Baseline proteome of human T-REx-293 cells carrying a doxycycline-inducible PLIN3 transgene [1-278 of 8901]

This sample comes from HEK293-derived T-REx-293 cells that were engineered to express strep-HA-tagged perilipin 3 (PLIN3) only when doxycycline is added. PLIN3, also called TIP47, is a lipid droplet protein that moves between the cytosol and forming droplets. The cells here were left uninduced. They were lysed whole and analysed by label-free DIA proteomics.

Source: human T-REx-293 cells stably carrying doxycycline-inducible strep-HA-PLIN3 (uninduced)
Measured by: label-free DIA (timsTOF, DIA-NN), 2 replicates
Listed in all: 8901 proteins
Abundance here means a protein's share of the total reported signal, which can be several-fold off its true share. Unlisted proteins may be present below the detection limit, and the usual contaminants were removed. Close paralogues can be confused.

1. H2BC5/H2BC1 (Histone H2B type 1-D) | 3600 ppm
2. POTEI/ACTB/ACTG2/… (POTE ankyrin domain family member I) | 3600 ppm
3. LDHB (L-lactate dehydrogenase B chain) | 3400 ppm
4. TUBA1C (Tubulin alpha-1C chain) | 3300 ppm
5. TRAP1 (Heat shock protein 75 kDa, mitochondrial) | 3000 ppm
6. H4C1 (Histone H4) | 2900 ppm
7. EEF1A2 (Elongation factor 1-alpha 2) | 2900 ppm
8. H2AX/H2AC21 (Histone H2AX) | 2800 ppm
9. CKB (Creatine kinase B-type) | 2700 ppm
10. HNRNPK (Heterogeneous nuclear ribonucleoprotein K) | 2600 ppm
11. RPS16 (Small ribosomal subunit protein uS9) | 2600 ppm
12. H1-4/H1-3/H1-2 (Histone H1.4) | 2500 ppm
13. ENO1 (Alpha-enolase) | 2500 ppm
14. HNRNPA2B1 (Heterogeneous nuclear ribonucleoproteins A2/B1) | 2500 ppm
15. VIM (Vimentin) | 2500 ppm
16. PRDX6 (Peroxiredoxin-6) | 2500 ppm
17. H3-3A/H3-7 (Histone H3.3) | 2500 ppm
18. HSPA1A/HSPA1B (Heat shock 70 kDa protein 1A) | 2400 ppm
19. HNRNPU (Heterogeneous nuclear ribonucleoprotein U) | 2400 ppm
20. RAN (GTP-binding nuclear protein Ran) | 2400 ppm
21. HNRNPC (Heterogeneous nuclear ribonucleoproteins C1/C2) | 2400 ppm
22. DDX39A/DDX39B (ATP-dependent RNA helicase DDX39A) | 2400 ppm
23. PPIA (Peptidyl-prolyl cis-trans isomerase A) | 2400 ppm
24. HSPE1 (10 kDa heat shock protein, mitochondrial) | 2300 ppm
25. ALDOA (Fructose-bisphosphate aldolase A) | 2300 ppm
26. EEF2 (Elongation factor 2) | 2200 ppm
27. TUBB (Tubulin beta chain) | 2200 ppm
28. HSPA8 (Heat shock cognate 71 kDa protein) | 2200 ppm
29. HSP90AA1 (Heat shock protein HSP 90-alpha) | 2200 ppm
30. MDH2 (Malate dehydrogenase, mitochondrial) | 2200 ppm
31. RPL9 (Large ribosomal subunit protein uL6) | 2200 ppm
32. GAPDH (Glyceraldehyde-3-phosphate dehydrogenase) | 2200 ppm
33. HSPA9 (Stress-70 protein, mitochondrial) | 2100 ppm
34. RPS18 (Small ribosomal subunit protein uS13) | 2100 ppm
35. LDHA (L-lactate dehydrogenase A chain) | 2100 ppm
36. NPM1 (Nucleophosmin) | 2100 ppm
37. C1QBP (Complement component 1 Q subcomponent-binding protein, mitochondrial) | 2100 ppm
38. YWHAE (14-3-3 protein epsilon) | 2100 ppm
39. ACTB (Actin, cytoplasmic 1) | 2100 ppm
40. HSPD1 (60 kDa heat shock protein, mitochondrial) | 2000 ppm
41. ATP5F1B (ATP synthase F(1) complex subunit beta, mitochondrial) | 2000 ppm
42. EEF1A1/EEF1A1P5 (Elongation factor 1-alpha 1) | 2000 ppm
43. SLC25A3 (Solute carrier family 25 member 3) | 2000 ppm
44. RPS14 (Small ribosomal subunit protein uS11) | 1900 ppm
45. PGAM1 (Phosphoglycerate mutase 1) | 1900 ppm
46. TPI1 (Triosephosphate isomerase) | 1900 ppm
47. HNRNPM (Heterogeneous nuclear ribonucleoprotein M) | 1900 ppm
48. PKM (Pyruvate kinase PKM) | 1900 ppm
49. H2AC21 (Histone H2A type 2-B) | 1800 ppm
50. HSP90AB1 (Heat shock protein HSP 90-beta) | 1800 ppm
51. RPS27/RPS27L (Small ribosomal subunit protein eS27) | 1800 ppm
52. RPS9 (Small ribosomal subunit protein uS4) | 1800 ppm
53. PGK1 (Phosphoglycerate kinase 1) | 1800 ppm
54. RPL12 (Large ribosomal subunit protein uL11) | 1700 ppm
55. RPL13A (Large ribosomal subunit protein uL13) | 1700 ppm
56. TUBAL3/TUBA4A/TUBA1C/… (Tubulin alpha chain-like 3) | 1700 ppm
57. YBX1 (Y-box-binding protein 1) | 1700 ppm
58. HSPA6 (Heat shock 70 kDa protein 6) | 1700 ppm
59. SOD1 (Superoxide dismutase [Cu-Zn]) | 1700 ppm
60. PFN1 (Profilin-1) | 1600 ppm
61. SNRPD3 (Small nuclear ribonucleoprotein Sm D3) | 1600 ppm
62. TAGLN2 (Transgelin-2) | 1600 ppm
63. RPLP0 (Large ribosomal subunit protein uL10) | 1600 ppm
64. RPL13 (Large ribosomal subunit protein eL13) | 1600 ppm
65. NME2P1/NME2 (Putative nucleoside diphosphate kinase) | 1600 ppm
66. PDIA3 (Protein disulfide-isomerase A3) | 1600 ppm
67. CCT4 (T-complex protein 1 subunit delta) | 1600 ppm
68. TUFM (Elongation factor Tu, mitochondrial) | 1600 ppm
69. HNRNPD (Heterogeneous nuclear ribonucleoprotein D0) | 1600 ppm
70. PRDX3 (Thioredoxin-dependent peroxide reductase, mitochondrial) | 1600 ppm
71. RPS20 (Small ribosomal subunit protein uS10) | 1600 ppm
72. RPS7 (Small ribosomal subunit protein eS7) | 1600 ppm
73. RPS8 (Small ribosomal subunit protein eS8) | 1600 ppm
74. RPS3 (Small ribosomal subunit protein uS3) | 1600 ppm
75. SNRPB (Small nuclear ribonucleoprotein-associated proteins B and B') | 1600 ppm
76. VDAC1 (Non-selective voltage-gated ion channel VDAC1) | 1600 ppm
77. PRDX1 (Peroxiredoxin-1) | 1600 ppm
78. GLS2 (Glutaminase liver isoform, mitochondrial) | 1500 ppm
79. HMGN2 (Non-histone chromosomal protein HMG-17) | 1500 ppm
80. ATP5F1A (ATP synthase F(1) complex subunit alpha, mitochondrial) | 1500 ppm
81. EEF1G (Elongation factor 1-gamma) | 1500 ppm
82. GPI (Glucose-6-phosphate isomerase) | 1500 ppm
83. PA2G4 (Proliferation-associated protein 2G4) | 1500 ppm
84. SFPQ (Splicing factor, proline- and glutamine-rich) | 1500 ppm
85. YWHAZ (14-3-3 protein zeta/delta) | 1500 ppm
86. RPSA (Small ribosomal subunit protein uS2) | 1500 ppm
87. RPL6 (Large ribosomal subunit protein eL6) | 1500 ppm
88. RPS28 (Small ribosomal subunit protein eS28) | 1500 ppm
89. PEBP1 (Phosphatidylethanolamine-binding protein 1) | 1500 ppm
90. H2AC7/H2AC20/H2AC6 (Histone H2A type 1-D) | 1500 ppm
91. H1-2 (Histone H1.2) | 1500 ppm
92. NME1 (Nucleoside diphosphate kinase A) | 1500 ppm
93. RPL4 (Large ribosomal subunit protein uL4) | 1500 ppm
94. PTMA (Prothymosin alpha) | 1500 ppm
95. RPL11 (Large ribosomal subunit protein uL5) | 1400 ppm
96. RPL19 (Large ribosomal subunit protein eL19) | 1400 ppm
97. VDAC2 (Non-selective voltage-gated ion channel VDAC2) | 1400 ppm
98. RPS12 (Small ribosomal subunit protein eS12) | 1400 ppm
99. DHX9 (ATP-dependent RNA helicase A) | 1400 ppm
100. CLTC (Clathrin heavy chain 1) | 1400 ppm
101. TKT (Transketolase) | 1400 ppm
102. RPS26 (Small ribosomal subunit protein eS26) | 1400 ppm
103. RPS23 (Small ribosomal subunit protein uS12) | 1400 ppm
104. RPS15A (Small ribosomal subunit protein uS8) | 1400 ppm
105. RPL15 (Large ribosomal subunit protein eL15) | 1400 ppm
106. RPS6 (Small ribosomal subunit protein eS6) | 1400 ppm
107. AHCY (Adenosylhomocysteinase) | 1400 ppm
108. PTBP1 (Polypyrimidine tract-binding protein 1) | 1400 ppm
109. RPS19 (Small ribosomal subunit protein eS19) | 1400 ppm
110. RPL3 (Large ribosomal subunit protein uL3) | 1300 ppm
111. GDI2 (Rab GDP dissociation inhibitor beta) | 1300 ppm
112. SERBP1 (SERPINE1 mRNA-binding protein 1) | 1300 ppm
113. HNRNPA1 (Heterogeneous nuclear ribonucleoprotein A1) | 1300 ppm
114. PARP1 (Poly [ADP-ribose] polymerase 1) | 1300 ppm
115. RPS4X (Small ribosomal subunit protein eS4, X isoform) | 1300 ppm
116. RPS13 (Small ribosomal subunit protein uS15) | 1300 ppm
117. UCHL1 (Ubiquitin carboxyl-terminal hydrolase isozyme L1) | 1300 ppm
118. STMN1 (Stathmin) | 1300 ppm
119. RPL22 (Large ribosomal subunit protein eL22) | 1300 ppm
120. PHB1 (Prohibitin 1) | 1300 ppm
121. PHF6 (PHD finger protein 6) | 1300 ppm
122. RPL29 (Large ribosomal subunit protein eL29) | 1300 ppm
123. RPL7A (Large ribosomal subunit protein eL8) | 1300 ppm
124. P4HB (Protein disulfide-isomerase) | 1300 ppm
125. CFL1 (Cofilin-1) | 1300 ppm
126. ACTG2/ACTA1 (Actin, gamma-enteric smooth muscle) | 1300 ppm
127. HSPA5 (Endoplasmic reticulum chaperone BiP) | 1300 ppm
128. DDX21 (Nucleolar RNA helicase 2) | 1200 ppm
129. EEF1B2 (Elongation factor 1-beta) | 1200 ppm
130. RPL18 (Large ribosomal subunit protein eL18) | 1200 ppm
131. RPL7 (Large ribosomal subunit protein uL30) | 1200 ppm
132. SSBP1 (Single-stranded DNA-binding protein, mitochondrial) | 1200 ppm
133. NONO (Non-POU domain-containing octamer-binding protein) | 1200 ppm
134. VCP (Transitional endoplasmic reticulum ATPase) | 1200 ppm
135. RPL8 (Large ribosomal subunit protein uL2) | 1200 ppm
136. CALR (Calreticulin) | 1200 ppm
137. NAP1L1 (Nucleosome assembly protein 1-like 1) | 1200 ppm
138. YWHAQ (14-3-3 protein theta) | 1200 ppm
139. HNRNPF (Heterogeneous nuclear ribonucleoprotein F) | 1200 ppm
140. CCT6B (T-complex protein 1 subunit zeta-2) | 1200 ppm
141. RPL27 (Large ribosomal subunit protein eL27) | 1200 ppm
142. HNRNPAB (Heterogeneous nuclear ribonucleoprotein A/B) | 1200 ppm
143. GLO1 (Lactoylglutathione lyase) | 1200 ppm
144. PHB2 (Prohibitin-2) | 1200 ppm
145. RPS24 (Small ribosomal subunit protein eS24) | 1200 ppm
146. PPIB (Peptidyl-prolyl cis-trans isomerase B) | 1200 ppm
147. TXN (Thioredoxin) | 1100 ppm
148. RPL14 (Large ribosomal subunit protein eL14) | 1100 ppm
149. RPL23A (Large ribosomal subunit protein uL23) | 1100 ppm
150. RPS11 (Small ribosomal subunit protein uS17) | 1100 ppm
151. CCT2 (T-complex protein 1 subunit beta) | 1100 ppm
152. UBA1 (Ubiquitin-like modifier-activating enzyme 1) | 1100 ppm
153. RPL27A (Large ribosomal subunit protein uL15) | 1100 ppm
154. CCT7 (T-complex protein 1 subunit eta) | 1100 ppm
155. MARCKSL1 (MARCKS-related protein) | 1100 ppm
156. HSP90B1 (Endoplasmin) | 1100 ppm
157. FBL (rRNA 2'-O-methyltransferase fibrillarin) | 1100 ppm
158. NACA (Nascent polypeptide-associated complex subunit alpha, muscle-specific form) | 1100 ppm
159. CANX (Calnexin) | 1100 ppm
160. RACK1 (Small ribosomal subunit protein RACK1) | 1100 ppm
161. GOT2 (Aspartate aminotransferase, mitochondrial) | 1100 ppm
162. PRDX2 (Peroxiredoxin-2) | 1100 ppm
163. XRCC5 (X-ray repair cross-complementing protein 5) | 1100 ppm
164. SHMT2 (Serine hydroxymethyltransferase, mitochondrial) | 1100 ppm
165. KPNB1 (Importin subunit beta-1) | 1100 ppm
166. U2AF1 (Splicing factor U2AF 35 kDa subunit) | 1100 ppm
167. SRSF3 (Serine/arginine-rich splicing factor 3) | 1100 ppm
168. SET (Protein SET) | 1100 ppm
169. SNRPGP15/SNRPG (Putative small nuclear ribonucleoprotein G-like protein 15) | 1100 ppm
170. U2AF2 (Splicing factor U2AF 65 kDa subunit) | 1000 ppm
171. ILF2 (Interleukin enhancer-binding factor 2) | 1000 ppm
172. RPL10 (Large ribosomal subunit protein uL16) | 1000 ppm
173. NCL (Nucleolin) | 1000 ppm
174. RBMX/RBMXL1 (RNA-binding motif protein, X chromosome) | 1000 ppm
175. YBX3 (Y-box-binding protein 3) | 1000 ppm
176. RPL28 (Large ribosomal subunit protein eL28) | 1000 ppm
177. RPS10 (Small ribosomal subunit protein eS10) | 1000 ppm
178. TCP1 (T-complex protein 1 subunit alpha) | 1000 ppm
179. DDX17 (Probable ATP-dependent RNA helicase DDX17) | 1000 ppm
180. RPS2 (Small ribosomal subunit protein uS5) | 1000 ppm
181. CCT6A (T-complex protein 1 subunit zeta) | 1000 ppm
182. EIF4A1 (Eukaryotic initiation factor 4A-I) | 1000 ppm
183. RPLP2 (Large ribosomal subunit protein P2) | 1000 ppm
184. HMGB1 (High mobility group protein B1) | 1000 ppm
185. H3-7 (Histone H3-7) | 1000 ppm
186. STIP1 (Stress-induced-phosphoprotein 1) | 1000 ppm
187. PCNA (Proliferating cell nuclear antigen) | 1000 ppm
188. PDIA6 (Protein disulfide-isomerase A6) | 1000 ppm
189. SNRPD2 (Small nuclear ribonucleoprotein Sm D2) | 1000 ppm
190. HNRNPA3 (Heterogeneous nuclear ribonucleoprotein A3) | 1000 ppm
191. TBC1D15 (TBC1 domain family member 15) | 1000 ppm
192. RPL36A/RPL36AL (Large ribosomal subunit protein eL42) | 1000 ppm
193. RPL32 (Large ribosomal subunit protein eL32) | 1000 ppm
194. TRIM28 (Transcription intermediary factor 1-beta) | 1000 ppm
195. IFT140 (Intraflagellar transport protein 140 homolog) | 1000 ppm
196. RPL35A (Large ribosomal subunit protein eL33) | 1000 ppm
197. CCT8 (T-complex protein 1 subunit theta) | 990 ppm
198. MDH1 (Malate dehydrogenase, cytoplasmic) | 990 ppm
199. SYNCRIP (Heterogeneous nuclear ribonucleoprotein Q) | 990 ppm
200. SUB1 (Activated RNA polymerase II transcriptional coactivator p15) | 990 ppm
201. ACTN4 (Alpha-actinin-4) | 970 ppm
202. ARHGDIA (Rho GDP-dissociation inhibitor 1) | 970 ppm
203. RPL17 (Large ribosomal subunit protein uL22) | 970 ppm
204. LMNB1 (Lamin-B1) | 960 ppm
205. HNRNPA0 (Heterogeneous nuclear ribonucleoprotein A0) | 960 ppm
206. SNRNP70 (U1 small nuclear ribonucleoprotein 70 kDa) | 950 ppm
207. ANXA2 (Annexin A2) | 940 ppm
208. FASN (Fatty acid synthase) | 940 ppm
209. HNRNPL (Heterogeneous nuclear ribonucleoprotein L) | 930 ppm
210. FAU (Ubiquitin-like FUBI-ribosomal protein eS30 fusion protein) | 930 ppm
211. SRSF1 (Serine/arginine-rich splicing factor 1) | 920 ppm
212. RPL26/RPL26L1 (Large ribosomal subunit protein uL24) | 920 ppm
213. YWHAB (14-3-3 protein beta/alpha) | 920 ppm
214. ARF5 (ADP-ribosylation factor 5) | 920 ppm
215. RPS25 (Small ribosomal subunit protein eS25) | 920 ppm
216. RBMXL2/RBMX/RBMXL1 (RNA-binding motif protein, X-linked-like-2) | 900 ppm
217. RPL23 (Large ribosomal subunit protein uL14) | 900 ppm
218. EWSR1 (RNA-binding protein EWS) | 900 ppm
219. SLC25A5 (ADP/ATP translocase 2) | 900 ppm
220. PDCD5 (Programmed cell death protein 5) | 900 ppm
221. RPL36 (Large ribosomal subunit protein eL36) | 900 ppm
222. VDAC3 (Non-selective voltage-gated ion channel VDAC3) | 890 ppm
223. ARF3/ARF1 (ADP-ribosylation factor 3) | 890 ppm
224. XRCC6 (X-ray repair cross-complementing protein 6) | 890 ppm
225. RPS27A/UBA52 (Ubiquitin-ribosomal protein eS31 fusion protein) | 890 ppm
226. RPS3A (Small ribosomal subunit protein eS1) | 890 ppm
227. ANXA5 (Annexin A5) | 880 ppm
228. PCBP2 (Poly(rC)-binding protein 2) | 880 ppm
229. CCT3 (T-complex protein 1 subunit gamma) | 880 ppm
230. SRSF7 (Serine/arginine-rich splicing factor 7) | 880 ppm
231. MACROH2A1 (Core histone macro-H2A.1) | 880 ppm
232. RPL10A (Large ribosomal subunit protein uL1) | 880 ppm
233. PCBP1 (Poly(rC)-binding protein 1) | 870 ppm
234. PHGDH (D-3-phosphoglycerate dehydrogenase) | 870 ppm
235. ST13 (Hsc70-interacting protein) | 870 ppm
236. LAMP2 (Lysosome-associated membrane glycoprotein 2) | 870 ppm
237. RPL5 (Large ribosomal subunit protein uL18) | 870 ppm
238. PFKP (ATP-dependent 6-phosphofructokinase, platelet type) | 860 ppm
239. HNRNPR (Heterogeneous nuclear ribonucleoprotein R) | 860 ppm
240. SRP14 (Signal recognition particle 14 kDa protein) | 850 ppm
241. MATR3 (Matrin-3) | 850 ppm
242. EIF4B (Eukaryotic translation initiation factor 4B) | 840 ppm
243. RANBP1 (Ran-specific GTPase-activating protein) | 840 ppm
244. SNRPE (Small nuclear ribonucleoprotein E) | 840 ppm
245. HNRNPDL (Heterogeneous nuclear ribonucleoprotein D-like) | 840 ppm
246. RPL35 (Large ribosomal subunit protein uL29) | 830 ppm
247. KHSRP (Far upstream element-binding protein 2) | 830 ppm
248. PSMC3 (26S proteasome regulatory subunit 6A) | 830 ppm
249. KHDRBS1 (KH domain-containing, RNA-binding, signal transduction-associated protein 1) | 820 ppm
250. PPA1 (Inorganic pyrophosphatase) | 810 ppm
251. RPL24 (Large ribosomal subunit protein eL24) | 810 ppm
252. RAB11A/RAB11B (Ras-related protein Rab-11A) | 800 ppm
253. HMGB2 (High mobility group protein B2) | 800 ppm
254. GSTO1 (Glutathione S-transferase omega-1) | 800 ppm
255. PABPC1/PABPC3 (Polyadenylate-binding protein 1) | 800 ppm
256. MYH10 (Myosin-10) | 800 ppm
257. SNU13 (NHP2-like protein 1) | 800 ppm
258. CS (Citrate synthase, mitochondrial) | 800 ppm
259. ANP32A (Acidic leucine-rich nuclear phosphoprotein 32 family member A) | 790 ppm
260. FKBP4 (Peptidyl-prolyl cis-trans isomerase FKBP4) | 790 ppm
261. EIF3C (Eukaryotic translation initiation factor 3 subunit C) | 790 ppm
262. ATP5MF (ATP synthase F(0) complex subunit f, mitochondrial) | 790 ppm
263. HINT1 (Adenosine 5'-monophosphoramidase HINT1) | 790 ppm
264. KRT8 (Keratin, type II cytoskeletal 8) | 780 ppm
265. ALDH18A1 (Delta-1-pyrroline-5-carboxylate synthase) | 780 ppm
266. TUBB6 (Tubulin beta-6 chain) | 780 ppm
267. NOP2 (28S rRNA (cytosine(4447)-C(5))-methyltransferase) | 780 ppm
268. ASNS (Asparagine synthetase [glutamine-hydrolyzing]) | 780 ppm
269. GTPBP4 (GTP-binding protein 4) | 770 ppm
270. RPLP1 (Large ribosomal subunit protein P1) | 770 ppm
271. ILF3 (Interleukin enhancer-binding factor 3) | 770 ppm
272. NUDC (Nuclear migration protein nudC) | 770 ppm
273. PRKDC (DNA-dependent protein kinase catalytic subunit) | 770 ppm
274. BASP1 (Brain acid soluble protein 1) | 770 ppm
275. CDK1 (Cyclin-dependent kinase 1) | 770 ppm
276. ATP5PB (ATP synthase peripheral stalk subunit b, mitochondrial) | 760 ppm
277. NOP58 (Nucleolar protein 58) | 760 ppm
278. ACAT1 (Acetyl-CoA acetyltransferase, mitochondrial) | 760 ppm

Histones, glycolytic enzymes, ribonucleoproteins of the hnRNP family and chaperones dominate the top of the list, giving a typical profile for a cultured human epithelial-like line. CKB and the neuronal elongation factor EEF1A2 are prominent, which is characteristic of HEK293 cells.